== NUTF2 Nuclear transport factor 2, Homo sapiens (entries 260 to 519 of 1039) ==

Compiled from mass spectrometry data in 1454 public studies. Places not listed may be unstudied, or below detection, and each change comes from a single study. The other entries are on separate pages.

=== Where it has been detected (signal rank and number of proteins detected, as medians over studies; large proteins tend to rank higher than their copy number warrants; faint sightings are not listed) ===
- OCI-AML2 cells	no. 700 of 5200 (2 studies, 650 to 750)
- Jurkat cells	no. 750 of 5900 (18 studies, middle half 640 to 1000)
- BxPC-3 cells	no. 560 of 3300 (3 studies, 550 to 690)
- A2780 cells	no. 760 of 6100 (4 studies, 250 to 1400)
- HK-2 cells (Homo sapiens with Severe acute respiratory syndrome coronavirus 2)	no. 640 of 4300 (1 study)
- Calu-3 cells (Homo sapiens with Severe acute respiratory syndrome coronavirus 2)	no. 840 of 7400 (4 studies, 250 to 1700)
- dental pulp	no. 290 of 870 (1 study)
- SIG-M5 cells	no. 750 of 5800 (1 study)
- umbilical vein endothelial cells	no. 630 of 4100 (6 studies, 560 to 1000)
- NCI-H1650 cells	no. 570 of 3300 (1 study)
- hair shaft	no. 210 of 440 (1 study)
- RPTEC/TERT1 cells	no. 570 of 3300 (2 studies, 490 to 650)
- U-87 MG cells	no. 710 of 5200 (4 studies, 590 to 3300)
- SK-N-BE(2) cells (Homo sapiens with Human alphaherpesvirus 3)	no. 740 of 5600 (1 study)
- foreskin fibroblasts	no. 540 of 3000 (3 studies, 340 to 4300)
- Merkel cell carcinoma xenograft tumor (Homo sapiens with Mus musculus)	no. 1000 of 11000 (1 study)
- SUIT-2 cells	no. 480 of 2300 (2 studies, 460 to 490)
- NCI-H23 cells	no. 740 of 5400 (2 studies, 330 to 1100)
- glioblastoma	no. 600 of 3600 (7 studies, 370 to 1600)
- bronchial epithelial cells	no. 600 of 3600 (2 studies, 550 to 660)
- thyroid	no. 460 of 2000 (2 studies, 240 to 670)
- U2OS cells	no. 730 of 5200 (18 studies, middle half 450 to 950)
- jejunal mucosa	no. 810 of 6400 (1 study)
- pancreatic islets	no. 740 of 5200 (2 studies, 670 to 800)
- naive B cells	no. 580 of 3300 (2 studies, 480 to 680)
- colon submucosa/wall	no. 560 of 3000 (1 study)
- HPDE cells	no. 510 of 2500 (1 study)
- vertebra bone marrow	no. 760 of 5400 (1 study)
- semen	no. 360 of 1300 (2 studies, 220 to 500)
- epithelial cells	no. 550 of 2900 (1 study)
- Huh7 cells	no. 870 of 7200 (11 studies, middle half 380 to 2000)
- astrocytes	no. 650 of 4000 (3 studies, 390 to 2000)
- frontal cortex	no. 610 of 3500 (6 studies, 360 to 1700)
- skeletal muscle organoids	no. 310 of 920 (1 study)
- NCI-H1975 cells	no. 760 of 5500 (2 studies, 680 to 840)
- aortic valve	no. 640 of 3800 (1 study)
- peripheral blood leukocytes	no. 660 of 4100 (1 study)
- melanoma	no. 890 of 7300 (3 studies, 140 to 3100)
- MelJuSo cells	no. 740 of 5000 (2 studies, 320 to 1100)
- OCI-AML3 cells	no. 680 of 4300 (3 studies, 640 to 710)
- pluripotent stem cells	no. 780 of 5600 (1 study)
- colon cancer cells	no. 820 of 6100 (1 study)
- subcutaneous adipose tissue	no. 580 of 3100 (4 studies, 350 to 870)
- gingival fibroblasts (Homo sapiens with Human alphaherpesvirus 1)	no. 750 of 5200 (1 study)
- dermal fibroblasts	no. 760 of 5300 (8 studies, middle half 360 to 1100)
- jejunal enterocytes	no. 820 of 6200 (1 study)
- C1R cells	no. 500 of 2200 (1 study)
- placenta barrier model	no. 880 of 7000 (1 study)
- HFFF2 cells	no. 860 of 6700 (1 study)
- MOLM-13 cells	no. 800 of 5800 (3 studies, 390 to 890)
- induced pluripotent stem cells	no. 880 of 7000 (20 studies, middle half 640 to 1600)
- vestibular schwannoma	no. 240 of 530 (1 study)
- RPE1 cells	no. 580 of 3000 (5 studies, 340 to 760)
- ECRF24 cells	no. 610 of 3300 (1 study)
- paraganglioma	no. 630 of 3500 (1 study)
- thrombus	no. 510 of 2300 (1 study)
- olfactory neuroepithelial cells	no. 580 of 2900 (1 study)
- SKM-1 cells	no. 830 of 6000 (1 study)
- H1944 cells	no. 560 of 2700 (1 study)
- neural stem cell spheroids	no. 560 of 2600 (1 study)
- lymph node perfusate	no. 420 of 1500 (1 study)
- embryonic stem cells	no. 920 of 7100 (6 studies, 200 to 2200)
- interventricular septum	no. 800 of 5400 (1 study)
- OECM-1 cells	no. 890 of 6700 (1 study)
- left ventricle	no. 780 of 5000 (5 studies, 440 to 1100)
- induced regulatory T cells	no. 650 of 3500 (1 study)
- CD34+ hematopoietic stem/progenitor cells	no. 920 of 7000 (1 study)
- HPAF-II cells	no. 680 of 3800 (2 studies, 450 to 910)
- MOLT-16 cells	no. 640 of 3400 (1 study)
- mural thrombus	no. 460 of 1700 (1 study)
- NCI-H1568 cells	no. 940 of 7200 (1 study)
- SW480 cells	no. 910 of 6700 (8 studies, middle half 690 to 1400)
- Kasumi-1 cells	no. 750 of 4500 (3 studies, 490 to 1500)
- THP-1 macrophages	no. 700 of 4000 (10 studies, middle half 350 to 880)
- HUVEC-CS cells	no. 860 of 5900 (1 study)
- KM12SM cells	no. 910 of 6700 (1 study)
- myoblasts	no. 580 of 2700 (2 studies)
- CFPAC-1 cells	no. 520 of 2200 (2 studies, 480 to 560)
- SK-HEP-1 cells	no. 680 of 3600 (1 study)
- frontal lobe	no. 610 of 3000 (1 study)
- ARPE-19 cells	no. 920 of 6600 (2 studies, 250 to 1600)
- circulating osteoprogenitor cells	no. 600 of 2900 (1 study)
- SiHa cells	no. 430 of 1400 (1 study)
- SET-2 cells	no. 880 of 5900 (1 study)
- Caki-1 cells	no. 540 of 2200 (3 studies, 390 to 610)
- 22Rv1 cells	no. 810 of 5100 (9 studies, middle half 650 to 1000)
- THP-1 cells	no. 850 of 5500 (14 studies, middle half 700 to 970)
- OCI-AML5 cells	no. 880 of 5900 (1 study)
- NCI-H660 cells	no. 1100 of 9500 (1 study)
- DLD-1 cells	no. 750 of 4200 (8 studies, middle half 670 to 870)
- skull	no. 750 of 4200 (2 studies, 430 to 1100)
- thyroid gland	no. 730 of 4000 (3 studies, 380 to 870)
- A549 cells (Homo sapiens with Influenza A virus)	no. 970 of 7100 (4 studies, 480 to 3200)
- HEL92.1.7 cells	no. 890 of 5800 (1 study)
- amniotic fluid cells	no. 550 of 2200 (2 studies, 520 to 580)
- synovial fibroblasts	no. 740 of 4100 (2 studies, 650 to 840)
- visceral adipose tissue	no. 550 of 2300 (3 studies, 350 to 820)
- DKFZ-BT40 cells	no. 880 of 5600 (1 study)
- T24 cells	no. 890 of 5700 (3 studies, 500 to 1400)
- skeletal muscle	no. 540 of 2100 (17 studies, middle half 440 to 720)
- RD cells	no. 1000 of 7700 (2 studies, 540 to 1500)
- ChiPS4 cells	no. 730 of 3900 (1 study)
- skin fibroblasts	no. 780 of 4400 (7 studies, 320 to 3500)
- ML-2 cells	no. 900 of 5800 (1 study)
- iPSC-derived cardiomyocyte differentiation culture	no. 780 of 4400 (1 study)
- VCaP cells	no. 940 of 6300 (2 studies, 560 to 1300)
- platelets	no. 660 of 3100 (5 studies, 440 to 1500)
- BT-20 cells	no. 920 of 6000 (2 studies, 140 to 1700)
- MEG-01 cells	no. 1000 of 7300 (2 studies, 920 to 1100)
- OMM2.5 cells	no. 690 of 3400 (1 study)
- RKO cells	no. 900 of 5600 (8 studies, middle half 590 to 2200)
- T-ALL cells	no. 1000 of 7500 (1 study)
- seminal vesicle	no. 520 of 1800 (1 study)
- amygdala	no. 500 of 1700 (1 study)
- adipose-derived stem cells	no. 670 of 3100 (1 study)
- Ramos cells	no. 820 of 4500 (5 studies, 460 to 3700)
- dorsolateral prefrontal cortex	no. 650 of 2800 (1 study)
- bone marrow reticulocytes	no. 510 of 1700 (1 study)
- AML blasts	no. 930 of 5800 (2 studies, 730 to 1100)
- ReN-derived astrocytes	no. 590 of 2300 (1 study)
- middle temporal gyrus	no. 700 of 3200 (1 study)
- WM239A cells	no. 1000 of 7200 (1 study)
- melanoma tumor	no. 640 of 2700 (1 study)
- anus	no. 620 of 2600 (1 study)
- occipital cortex	no. 760 of 3800 (1 study)
- MO3.13 cells	no. 550 of 2000 (3 studies, 310 to 940)
- AsPC-1 cells	no. 780 of 4000 (3 studies, 680 to 1400)
- A-498 cells	no. 910 of 5300 (2 studies, 610 to 1200)
- SD-1 cells	no. 940 of 5700 (1 study)
- colorectal adenoma	no. 990 of 6300 (2 studies, 800 to 1200)
- lymphoma cell lines	no. 1200 of 9100 (1 study)
- NBL-S cells	no. 780 of 3900 (1 study)
- NCI-H292 cells	no. 560 of 2000 (1 study)
- AC16 cells	no. 1000 of 6500 (2 studies, 550 to 1500)
- adrenal medulla	no. 620 of 2400 (1 study)
- HPAC cells	no. 620 of 2400 (3 studies, 550 to 1000)
- heart left ventricle	no. 700 of 3100 (5 studies, 660 to 1600)
- ocular surface	no. 510 of 1600 (1 study)
- H9 embryonic stem cells	no. 860 of 4600 (1 study)
- cerebral cortex	no. 940 of 5500 (5 studies, 530 to 2200)
- NLF cells	no. 760 of 3600 (1 study)
- K562 cells	no. 990 of 6000 (20 studies, middle half 600 to 1900)
- SK-N-SH cells (Homo sapiens with Severe acute respiratory syndrome coronavirus 2)	no. 870 of 4600 (1 study)
- skin-derived mast cells	no. 820 of 4100 (1 study)
- liver metastasis	no. 1100 of 7000 (1 study)
- OCI-Ly1 cells	no. 1100 of 7900 (1 study)
- HaCaT cells	no. 640 of 2500 (9 studies, middle half 620 to 720)
- bone marrow mesenchymal stem cells	no. 690 of 2900 (2 studies, 550 to 820)
- lung microvascular endothelial cells	no. 870 of 4600 (1 study)
- cytotrophoblast progenitor cells	no. 700 of 2900 (1 study)
- iPSC-derived retinal pigment epithelium	no. 1100 of 7600 (1 study)
- HBEC3-KT cells	no. 880 of 4600 (1 study)
- cholangiocytes	no. 1100 of 7500 (1 study)
- HL-60 cells	no. 950 of 5400 (5 studies, 360 to 1200)
- LS180 cells	no. 1400 of 11000 (1 study)
- HPB-ALL cells	no. 740 of 3200 (1 study)
- epidermal keratinocytes	no. 660 of 2600 (2 studies, 290 to 1000)
- cervical squamous cell carcinoma cells	no. 1000 of 6300 (1 study)
- ME-1 cells	no. 990 of 5800 (1 study)
- AML cells	no. 1000 of 5800 (4 studies, 400 to 1800)
- VL-17A cells	no. 1000 of 6100 (1 study)
- MNT-1 cells	no. 1000 of 5800 (2 studies, 820 to 1200)
- neural progenitor cells	no. 610 of 2200 (5 studies, 340 to 760)
- myoblasts (Homo sapiens with Zika virus)	no. 760 of 3300 (1 study)
- meninges	no. 690 of 2800 (2 studies, 670 to 720)
- skeletal muscle interstitial fluid	no. 260 of 380 (1 study)
- activated CD4+ T cells	no. 780 of 3400 (1 study)
- THP-1 cells (Homo sapiens with Semliki Forest virus)	no. 930 of 4900 (1 study)
- fibroblasts (Homo sapiens with human cytomegalovirus)	no. 1100 of 6600 (1 study)
- Caki-2 cells	no. 760 of 3300 (1 study)
- CD4+CCR6+ T cells	no. 940 of 5000 (1 study)
- left atrium	no. 970 of 5300 (1 study)
- EGI-1 cells	no. 1000 of 5800 (1 study)
- SW48 cells	no. 780 of 3400 (1 study)
- glomeruli	no. 840 of 4000 (2 studies, 610 to 1100)
- endometrium	no. 840 of 4000 (1 study)
- mesenchymal stem cells	no. 1100 of 6300 (3 studies, 540 to 2900)
- olfactory mucosa	no. 770 of 3300 (1 study)
- sonicate fluid	no. 580 of 1900 (2 studies, 210 to 960)
- SQ20B cells	no. 770 of 3200 (1 study)
- H1688 cells	no. 630 of 2200 (1 study)
- substantia nigra	no. 940 of 4800 (3 studies, 230 to 1100)
- temporal lobe	no. 840 of 3800 (1 study)
- medulla oblongata	no. 740 of 2900 (1 study)
- A431/CCKBR cells	no. 810 of 3500 (1 study)
- SGBS preadipocytes	no. 700 of 2600 (1 study)
- tonsil	no. 830 of 3600 (2 studies, 630 to 1000)
- high-grade glioma	no. 810 of 3500 (2 studies, 600 to 1000)
- colorectal tumor	no. 880 of 4000 (5 studies, 530 to 1300)
- type 2 skeletal muscle fibers	no. 600 of 1900 (1 study)
- A375 cells	no. 1100 of 5800 (15 studies, middle half 840 to 1400)
- enteroids	no. 1100 of 6300 (1 study)
- H226 cells	no. 780 of 3100 (1 study)
- OV81.2 cells	no. 1200 of 7200 (1 study)
- KM12C cells	no. 1200 of 6800 (1 study)
- breast	no. 920 of 4200 (4 studies, 550 to 2900)
- CD34+ bone marrow cells	no. 910 of 4100 (1 study)
- lung	no. 810 of 3200 (10 studies, middle half 630 to 1400)
- lens	no. 420 of 880 (2 studies, 270 to 580)
- BE(2)-C cells	no. 1100 of 5400 (2 studies, 840 to 1300)
- A375R cells	no. 1100 of 5600 (1 study)
- HFF-1 cells (Homo sapiens with Human betaherpesvirus 5)	no. 1000 of 5100 (1 study)
- placenta	no. 570 of 1600 (3 studies, 390 to 750)
- BJ fibroblasts	no. 720 of 2500 (1 study)
- HFFF-TERT fibroblasts (Homo sapiens with Human betaherpesvirus 5)	no. 1200 of 7000 (2 studies)
- MRC-5 cells (Homo sapiens with Simian adenovirus Y25 with Severe acute respiratory syndrome coronavirus 2)	no. 1100 of 5900 (1 study)
- MOLT-4 cells	no. 1100 of 5600 (2 studies, 1000 to 1200)
- brain microvascular endothelial cells	no. 1000 of 4900 (5 studies, 740 to 1400)
- HepaRG cells	no. 690 of 2200 (3 studies, 540 to 730)
- carotid atherosclerotic plaque	no. 800 of 3000 (2 studies, 540 to 1100)
- T-REx-293 cells	no. 1200 of 7100 (2 studies, 590 to 1900)
- type 1 skeletal muscle fibers	no. 630 of 1900 (1 study)
- pancreas	no. 870 of 3600 (6 studies, 21 to 1400)
- mammary epithelial and breast cancer cell lines	no. 960 of 4300 (1 study)
- neuroblastoma cells	no. 710 of 2300 (2 studies, 320 to 1100)
- iPSC-derived macrophages	no. 990 of 4500 (4 studies, 720 to 2000)
- low-grade serous ovarian cancer cells	no. 860 of 3400 (1 study)
- cortical neurons	no. 680 of 2200 (1 study)
- muscle-tendon tissue	no. 810 of 3000 (1 study)
- SK-MEL-2 cells	no. 1200 of 6600 (1 study)
- OE33 cells	no. 1000 of 4600 (2 studies, 470 to 1500)
- SUM159PT cells	no. 1100 of 5600 (4 studies, 310 to 1900)
- brainstem	no. 940 of 4000 (1 study)
- prefrontal cortex	no. 600 of 1600 (3 studies, 340 to 2900)
- tumor-associated macrophages	no. 1000 of 4700 (2 studies, 910 to 1100)
- WI-38 cells	no. 750 of 2500 (1 study)
- iPSC-derived cardiac cells	no. 1200 of 6800 (1 study)
- retina	no. 960 of 4100 (2 studies, 890 to 1000)
- SK-N-SH cells (Homo sapiens with Japanese encephalitis virus)	no. 850 of 3200 (1 study)
- peripheral blood mononuclear cells	no. 1200 of 5900 (5 studies, 460 to 3300)
- primary hepatocytes	no. 1100 of 4900 (3 studies, 810 to 1600)
- MKL-1 cells (Homo sapiens with Merkel cell polyomavirus)	no. 940 of 3900 (1 study)
- follicular fluid	no. 470 of 980 (1 study)
- lung tumor	no. 1000 of 4700 (5 studies, 1000 to 1500)
- breast tumor	no. 970 of 4100 (7 studies, 280 to 2900)
- PeTa cells	no. 920 of 3700 (1 study)
- skin	no. 750 of 2400 (10 studies, middle half 610 to 910)
- hippocampus	no. 980 of 4100 (3 studies, 300 to 1400)
- fibroblasts (Homo sapiens with Murine respirovirus)	no. 1300 of 7300 (1 study)
- HCT116 cells	no. 1100 of 4900 (33 studies, middle half 680 to 1400)
- bone marrow leukemic blasts	no. 720 of 2200 (1 study)
- MDA-MB-436 cells	no. 620 of 1600 (1 study)
- KURAMOCHI cells	no. 1100 of 5100 (1 study)
- HFFF2 cells (Homo sapiens with Human betaherpesvirus 5)	no. 1300 of 6800 (1 study)
- peripheral blood leukemia cells	no. 1200 of 5600 (3 studies, 940 to 1400)
- MDA-MB-231 cells	no. 1000 of 4100 (39 studies, middle half 710 to 1800)
- SK-N-SH cells (Homo sapiens with West Nile virus)	no. 880 of 3200 (1 study)
- 293T cells	no. 1100 of 5400 (2 studies, 380 to 1900)
- oocytes	no. 680 of 1900 (1 study)
- sensorimotor cortex	no. 890 of 3200 (1 study)
- granulosa cells	no. 1000 of 4000 (4 studies, 580 to 3200)
- GP2d cells	no. 1200 of 6200 (1 study)
- colon mucosa	no. 970 of 3700 (4 studies, 620 to 2000)
- pancreatic cancer cells	no. 1300 of 7000 (2 studies)
- Patu-T cells	no. 840 of 2800 (1 study)
- OKF6/TERT1 cells	no. 1000 of 4100 (1 study)
- cardiac microtissue	no. 920 of 3300 (1 study)
- WaGa cells (Homo sapiens with Merkel cell polyomavirus)	no. 1000 of 4200 (1 study)
- bone marrow plasma cells	no. 1100 of 4900 (2 studies, 1100 to 1200)
- uterine fluid	no. 790 of 2400 (1 study)